## Homo sapiens Phenylalanine--tRNA ligase alpha subunit (FARSA) (entries 1 to 265 of 1060)

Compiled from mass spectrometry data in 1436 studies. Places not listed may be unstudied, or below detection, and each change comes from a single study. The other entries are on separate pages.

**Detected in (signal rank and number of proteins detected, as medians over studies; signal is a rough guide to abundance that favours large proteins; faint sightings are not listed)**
  prostate tumor orthograft (Homo sapiens with Mus musculus) — rank 160 of 3000 (1 study)
  premotor cortex — rank 190 of 3700 (1 study)
  SW1463 cells — rank 330 of 8600 (1 study)
  dentate gyrus — rank 260 of 4900 (1 study)
  WaGa cells (Homo sapiens with Merkel cell polyomavirus) — rank 270 of 4200 (1 study)
  SaOS-2 cells — rank 330 of 5400 (2 studies, 310 to 350)
  Flp-In 293 cells — rank 420 of 7700 (1 study)
  HMC3 cells — rank 430 of 8100 (2 studies, 390 to 470)
  PeTa cells — rank 300 of 3700 (1 study)
  D283 Med cells — rank 520 of 9600 (1 study)
  HMy2.C1R cells — rank 470 of 7700 (1 study)
  COR-L24 cells — rank 520 of 8500 (1 study)
  MEG-01 cells — rank 480 of 7300 (2 studies, 330 to 640)
  skin tumor — rank 470 of 6500 (1 study)
  Purkinje cells — rank 350 of 3400 (1 study)
  intestinal epithelial cell monolayers — rank 440 of 5500 (1 study)
  entorhinal cortex — rank 420 of 4800 (1 study)
  OCI-Ly1 cells — rank 540 of 7900 (1 study)
  OCI cells — rank 330 of 2900 (1 study)
  intestine — rank 320 of 2600 (1 study)
  BxPC-3 cells — rank 360 of 3300 (3 studies, 360 to 1100)
  SK-N-BE(2) cells (Homo sapiens with Human alphaherpesvirus 3) — rank 470 of 5600 (1 study)
  SNU-475 cells — rank 200 of 1000 (1 study)
  T-REx-293 cells — rank 540 of 7100 (2 studies, 480 to 590)
  Ewing sarcoma xenograft tumors (Homo sapiens with Mus musculus) — rank 480 of 5600 (1 study)
  KG-1 cells — rank 500 of 6000 (1 study)
  KM12C cells — rank 530 of 6800 (1 study)
  imBMEP-A cells — rank 380 of 3500 (1 study)
  LP-1 cells — rank 580 of 8100 (1 study)
  OECM-1 cells — rank 530 of 6700 (1 study)
  enteroids — rank 520 of 6300 (1 study)
  1321N1 cells — rank 690 of 11000 (1 study)
  TT cells — rank 610 of 8100 (1 study)
  KBM-7 cells — rank 600 of 7500 (1 study)
  KM12SM cells — rank 560 of 6700 (1 study)
  lymphoma cell lines — rank 660 of 9100 (1 study)
  NB1 cells — rank 640 of 8300 (2 studies, 580 to 690)
  perirhinal cortex — rank 490 of 4900 (1 study)
  cultured cancer cells — rank 640 of 8300 (1 study)
  SIG-M5 cells — rank 540 of 5800 (1 study)
  HEL92.1.7 cells — rank 540 of 5800 (1 study)
  OPM-2 cells — rank 640 of 8100 (1 study)
  HAP1 cells — rank 610 of 7000 (12 studies, middle half 530 to 700)
  HEK293 Flp-In cells — rank 670 of 8400 (1 study)
  KG-1a cells — rank 570 of 6000 (1 study)
  temporal cortex — rank 510 of 4800 (2 studies, 420 to 600)
  SK-N-BE(2)-C cells — rank 500 of 4700 (1 study)
  CA1 region of hippocampus — rank 540 of 5300 (1 study)
  iPSC-derived neurons — rank 620 of 6800 (6 studies, 360 to 1200)
  B-ALL cells — rank 320 of 1800 (1 study)
  Ewing sarcoma cells — rank 650 of 7300 (1 study)
  HL-60 cells — rank 520 of 4600 (6 studies, 330 to 2400)
  RS4;11 cells — rank 590 of 5800 (1 study)
  MCF7-TR cells — rank 430 of 3100 (1 study)
  H1299 cells — rank 660 of 7300 (3 studies, 630 to 1500)
  MKL-1 cells (Homo sapiens with Merkel cell polyomavirus) — rank 490 of 3900 (1 study)
  DAOY cells — rank 600 of 5900 (2 studies, 590 to 610)
  SD-1 cells — rank 600 of 5700 (1 study)
  EGI-1 cells — rank 600 of 5800 (1 study)
  NT2 cells — rank 620 of 6100 (2 studies, 530 to 720)
  AC16 cells — rank 640 of 6500 (2 studies, 390 to 890)
  urothelial tumor cells — rank 490 of 3700 (1 study)
  SCaBER cells — rank 590 of 5400 (1 study)
  H4 cells — rank 580 of 5100 (1 study)
  urothelial tumoroids — rank 500 of 3800 (1 study)
  TEX cells — rank 680 of 6800 (1 study)
  BE(2)-C cells — rank 610 of 5400 (2 studies, 520 to 700)
  H4 neuroglioma cells — rank 480 of 3500 (1 study)
  SK-MEL-28 cells — rank 690 of 7000 (2 studies, 680 to 700)
  PLB-985 cells — rank 640 of 5900 (1 study)
  SCC13 cells — rank 550 of 4400 (1 study)
  SK-HEP-1 cells — rank 510 of 3600 (1 study)
  LNCaP cells — rank 590 of 5000 (8 studies, middle half 430 to 720)
  SET-2 cells — rank 650 of 5900 (1 study)
  MNT-1 cells — rank 640 of 5800 (2 studies, 380 to 900)
  LS180 cells — rank 890 of 11000 (1 study)
  osteosarcoma cells — rank 720 of 7100 (1 study)
  hippocampal graft (Homo sapiens with Mus musculus) — rank 750 of 7600 (1 study)
  cerebral cortex — rank 580 of 4600 (6 studies, 330 to 1100)
  HCCLM3 cells — rank 660 of 5800 (1 study)
  MD55A3 cells — rank 770 of 7700 (1 study)
  mobilized peripheral blood CD34+ cells — rank 800 of 8300 (1 study)
  organotypic epidermis — rank 720 of 6700 (1 study)
  hematopoietic stem cells — rank 520 of 3500 (1 study)
  PC-3 cells — rank 670 of 5800 (10 studies, middle half 630 to 810)
  K562 cells — rank 680 of 5900 (23 studies, middle half 570 to 1000)
  KM12 cells — rank 660 of 5500 (2 studies, 380 to 940)
  limbal epithelial stem cells — rank 570 of 4100 (1 study)
  ABC-1 cells — rank 520 of 3300 (1 study)
  Jurkat cells — rank 690 of 5900 (18 studies, middle half 430 to 1000)
  Ramos cells — rank 610 of 4500 (5 studies, 470 to 960)
  SK-N-BE(2) cells — rank 730 of 6600 (2 studies, 450 to 1000)
  Huh1 cells — rank 690 of 5900 (2 studies, 660 to 720)
  LNCaP AI cells — rank 740 of 6700 (1 study)
  SKM-1 cells — rank 700 of 6000 (1 study)
  A549-ACE2 cells (Homo sapiens with Severe acute respiratory syndrome-related coronavirus) — rank 690 of 5700 (1 study)
  DKFZ-BT40 cells — rank 690 of 5600 (1 study)
  NCI-H929 cells — rank 850 of 8500 (1 study)
  RD cells — rank 810 of 7700 (2 studies, 470 to 1100)
  LUHMES cells — rank 630 of 4700 (2 studies, 610 to 660)
  MIA PaCa-2 cells — rank 660 of 5100 (13 studies, middle half 450 to 910)
  A549-ACE2 cells (Homo sapiens with Severe acute respiratory syndrome coronavirus 2) — rank 700 of 5700 (3 studies, 540 to 1000)
  lymphoblastoid cells — rank 560 of 3600 (2 studies, 440 to 680)
  OVCAR-3 cells — rank 800 of 7300 (3 studies, 760 to 3300)
  cultured adipocytes — rank 720 of 6000 (1 study)
  SNU-387 cells — rank 740 of 6300 (2 studies, 580 to 900)
  SNU-423 cells — rank 760 of 6600 (1 study)
  medulloblastoma — rank 820 of 7700 (2 studies, 580 to 1100)
  aortic smooth muscle cells — rank 680 of 5300 (1 study)
  placenta barrier model — rank 780 of 7000 (1 study)
  Expi293F cells — rank 550 of 3400 (1 study)
  BJ-5ta cells — rank 750 of 6400 (1 study)
  SU.86.86 cells — rank 840 of 7900 (1 study)
  RT-112 cells — rank 480 of 2600 (2 studies, 200 to 760)
  UT-7 cells — rank 720 of 5900 (1 study)
  trophoblast stem cells — rank 680 of 5200 (2 studies, 640 to 720)
  NT2-D1 cells — rank 660 of 4800 (1 study)
  skin organoid epidermis — rank 810 of 7100 (1 study)
  CD34+ hematopoietic stem/progenitor cells — rank 800 of 7000 (1 study)
  N/TERT keratinocytes — rank 660 of 4700 (1 study)
  UPMM3 cells — rank 550 of 3200 (1 study)
  SUM159PT cells — rank 720 of 5600 (6 studies, 560 to 1600)
  A673 cells — rank 750 of 5900 (2 studies, 560 to 930)
  HEK293T cells (Homo sapiens with Human immunodeficiency virus 2) — rank 280 of 820 (1 study)
  Panc-1 cells — rank 710 of 5300 (7 studies, 640 to 1400)
  HFFF-TERT fibroblasts (Homo sapiens with human cytomegalovirus) — rank 740 of 5800 (1 study)
  iPSC-derived cortical neurons — rank 720 of 5500 (2 studies, 470 to 980)
  CD8+ CAR-T cells — rank 780 of 6400 (1 study)
  substantia nigra — rank 680 of 4800 (3 studies, 570 to 990)
  PSN1 cells — rank 930 of 8900 (1 study)
  cerebellar white matter — rank 290 of 890 (1 study)
  head and neck squamous cell carcinoma tumor — rank 940 of 9200 (1 study)
  GAMG cells — rank 820 of 7000 (2 studies, 660 to 990)
  A549-ACE2 cells — rank 750 of 5700 (3 studies, 520 to 1000)
  MOLT-4 cells — rank 740 of 5600 (2 studies, 560 to 920)
  cortical organoids — rank 690 of 4900 (4 studies, 640 to 730)
  JeKo-1 cells — rank 740 of 5500 (1 study)
  NCI-H2030 cells — rank 740 of 5600 (2 studies, 610 to 880)
  jejunal enteroids — rank 820 of 6700 (1 study)
  H460 cells — rank 690 of 4800 (2 studies, 690 to 700)
  reticulocytes — rank 340 of 1200 (1 study)
  KMS-34 cells — rank 690 of 4700 (1 study)
  iPSC-derived myoblasts — rank 760 of 5700 (1 study)
  Merkel cell carcinoma xenograft tumor (Homo sapiens with Mus musculus) — rank 1100 of 11000 (1 study)
  small intestine epithelium — rank 310 of 890 (1 study)
  RC-K8 cells — rank 910 of 7800 (1 study)
  bone marrow reticulocytes — rank 430 of 1700 (1 study)
  A549 cells (Homo sapiens with Human adenovirus C serotype 5) — rank 780 of 5600 (1 study)
  endothelial cells — rank 680 of 4300 (1 study)
  U937 cells — rank 760 of 5400 (6 studies, 600 to 1300)
  451Lu cells — rank 660 of 4000 (1 study)
  A549 cells (Homo sapiens with Influenza A virus) — rank 880 of 7100 (4 studies, 590 to 1200)
  U-87 MG cells — rank 750 of 5200 (4 studies, 530 to 1200)
  spinal cord — rank 300 of 820 (1 study)
  A2780 cells — rank 820 of 6100 (4 studies, 770 to 1900)
  paraganglioma — rank 620 of 3500 (1 study)
  RCC4 cells — rank 840 of 6300 (1 study)
  CD34+ bone marrow cells — rank 680 of 4100 (1 study)
  OCI-AML2 cells — rank 770 of 5200 (2 studies, 640 to 900)
  HEK293 cells — rank 790 of 5500 (52 studies, middle half 680 to 970)
  hESC-derived organoids — rank 900 of 7200 (1 study)
  prostate cancer cells — rank 900 of 7100 (3 studies, 590 to 1700)
  tumor pericytes — rank 800 of 5600 (1 study)
  A549 cells (Homo sapiens with Influenza B virus) — rank 780 of 5300 (1 study)
  EOL-1 cells — rank 820 of 5900 (1 study)
  neural retina — rank 310 of 810 (1 study)
  brain — rank 740 of 4700 (5 studies, 440 to 1100)
  HEK293T cells — rank 740 of 4700 (50 studies, middle half 580 to 940)
  OCI-AML5 cells — rank 830 of 5900 (1 study)
  PC-3 and PC-3M cells — rank 560 of 2600 (1 study)
  stem cell-derived islets — rank 740 of 4700 (1 study)
  kidney endothelial cells — rank 1000 of 8500 (1 study)
  exocrine pancreas — rank 830 of 5800 (2 studies, 700 to 960)
  VL-17A cells — rank 850 of 6100 (1 study)
  MM6 cells — rank 840 of 5900 (1 study)
  DLD-1 cells — rank 680 of 3800 (9 studies, middle half 620 to 830)
  HCT116 cells — rank 790 of 5100 (34 studies, middle half 600 to 1100)
  naive T cells — rank 810 of 5400 (1 study)
  JJN-3 cells — rank 1000 of 8400 (1 study)
  A431 cells — rank 870 of 6200 (4 studies, 740 to 1700)
  trophectoderm-like cells — rank 1000 of 8600 (1 study)
  pancreatic neuroendocrine neoplasm — rank 930 of 7000 (1 study)
  iPSC-derived midbrain progenitor cells — rank 910 of 6700 (1 study)
  MV4-11 cells — rank 890 of 6300 (6 studies, 500 to 1800)
  pancreatic islets — rank 760 of 4700 (3 studies, 680 to 850)
  choroid plexus organoids — rank 890 of 6300 (1 study)
  OE33 cells — rank 760 of 4600 (2 studies, 610 to 900)
  neuroblastoma cells — rank 580 of 2700 (2 studies, 550 to 610)
  RPMI-8226 cells — rank 780 of 4900 (3 studies, 640 to 970)
  brain endothelial cells — rank 1000 of 8500 (1 study)
  HBEC3-KT cells — rank 760 of 4600 (1 study)
  rectal cancer — rank 710 of 4000 (1 study)
  ME-1 cells — rank 850 of 5800 (1 study)
  T-ALL cells — rank 780 of 4800 (2 studies, 430 to 1100)
  MOLM-13 cells — rank 780 of 4800 (4 studies, 310 to 1200)
  VCaP cells — rank 890 of 6300 (2 studies, 720 to 1100)
  NB4 cells — rank 790 of 4900 (2 studies, 620 to 970)
  acute myeloid leukemia cells — rank 740 of 4300 (1 study)
  MM.1S cells — rank 860 of 5600 (8 studies, middle half 760 to 1000)
  SKOV3-IP1 cells — rank 900 of 6300 (1 study)
  LS1034 cells — rank 1000 of 7900 (1 study)
  C1R cells — rank 540 of 2200 (1 study)
  iPSC-derived podocytes — rank 670 of 3400 (1 study)
  RD cells (Homo sapiens with Enterovirus A71) — rank 580 of 2600 (1 study)
  lung endothelial cells — rank 1100 of 8500 (1 study)
  HFF-1 cells (Homo sapiens with Monkeypox virus) — rank 630 of 3000 (1 study)
  craniopharyngioma — rank 690 of 3600 (1 study)
  ML-2 cells — rank 880 of 5800 (1 study)
  A375 cells — rank 870 of 5600 (14 studies, middle half 750 to 1000)
  HepG2 cells — rank 930 of 6400 (18 studies, middle half 820 to 1100)
  MelJuSo cells — rank 820 of 5000 (2 studies, 760 to 890)
  Mono-Mac-6 cells — rank 900 of 6000 (1 study)
  hTERT RPE-1 cells — rank 990 of 7100 (3 studies, 800 to 1000)
  urothelial cells (Homo sapiens with BK polyomavirus) — rank 1000 of 7500 (1 study)
  melanoma — rank 1000 of 7300 (3 studies, 760 to 1700)
  RKO cells — rank 850 of 5200 (9 studies, middle half 640 to 940)
  KYSE-270 cells — rank 1100 of 8300 (1 study)
  Kasumi-1 cells — rank 790 of 4500 (3 studies, 740 to 960)
  UPMD2 cells — rank 660 of 3200 (1 study)
  HepAD38 cells — rank 780 of 4400 (1 study)
  high-grade glioma — rank 690 of 3500 (2 studies, 600 to 780)
  IMR-32 cells — rank 660 of 3200 (1 study)
  SW620 cells — rank 840 of 5000 (6 studies, 630 to 1900)
  LM3 cells — rank 860 of 5300 (1 study)
  SK-MEL-2 cells — rank 960 of 6600 (1 study)
  coronary artery endothelial cells — rank 740 of 3900 (4 studies, 540 to 1500)
  urothelial cells — rank 1000 of 7500 (1 study)
  HFE145 cells — rank 580 of 2400 (1 study)
  memory T cells — rank 890 of 5500 (1 study)
  neural progenitor cells — rank 910 of 5700 (5 studies, 540 to 1500)
  NCI-H838 cells — rank 670 of 3100 (1 study)
  sensorimotor cortex — rank 680 of 3200 (1 study)
  HEK293T cells (Homo sapiens with Human immunodeficiency virus 1) — rank 340 of 800 (1 study)
  medulloblastoma tumor — rank 1100 of 8300 (1 study)
  Calu-3 cells (Homo sapiens with Severe acute respiratory syndrome coronavirus 2) — rank 1000 of 7400 (4 studies, 880 to 1800)
  22Rv1 cells — rank 860 of 5100 (9 studies, middle half 730 to 1000)
  A549 cells — rank 950 of 6200 (28 studies, middle half 690 to 1100)
  ovary — rank 730 of 3600 (2 studies, 290 to 1200)
  NCI-H1568 cells — rank 1000 of 7200 (1 study)
  blastocyst — rank 920 of 5800 (1 study)
  NCI-H292 cells — rank 550 of 2000 (1 study)
  myoblasts (Homo sapiens with Zika virus) — rank 700 of 3300 (1 study)
  MRC-5 cells — rank 720 of 3500 (1 study)
  pancreatic β-like cell spheroids — rank 590 of 2400 (1 study)
  ChiPS4 cells — rank 750 of 3900 (1 study)
  pericytes — rank 980 of 6500 (1 study)
  glioma stem cells — rank 1000 of 7000 (3 studies, 900 to 1100)
  NLF cells — rank 730 of 3600 (1 study)
  renal proximal tubular epithelial cells — rank 1100 of 7500 (1 study)
  iPSC-derived cardioids — rank 840 of 4600 (1 study)
  amygdala — rank 520 of 1700 (1 study)
  UPMM2 cells — rank 680 of 3000 (1 study)
  pancreas — rank 750 of 3600 (6 studies, 580 to 1500)
  C-28/I2 cells — rank 770 of 3800 (1 study)
  SK-BR-3 cells — rank 940 of 5600 (3 studies, 670 to 1600)
  middle temporal gyrus — rank 710 of 3200 (1 study)
  bone marrow plasma cells — rank 880 of 4900 (2 studies, 840 to 920)
  renal proximal tubular epithelial cells (Homo sapiens with BK polyomavirus) — rank 1100 of 7500 (1 study)
  gingival fibroblasts (Homo sapiens with Human alphaherpesvirus 1) — rank 910 of 5200 (1 study)
  NCH82 cells — rank 640 of 2600 (1 study)
  Caco-2 cells (Homo sapiens with Severe acute respiratory syndrome coronavirus 2) — rank 900 of 5100 (4 studies, 510 to 1300)
  U251 cells — rank 940 of 5400 (3 studies, 570 to 1200)
  leukemic stem/progenitor cells — rank 1100 of 7800 (1 study)
  glioblastoma tumor — rank 710 of 3100 (1 study)
  WPMY-1 cells — rank 710 of 3100 (1 study)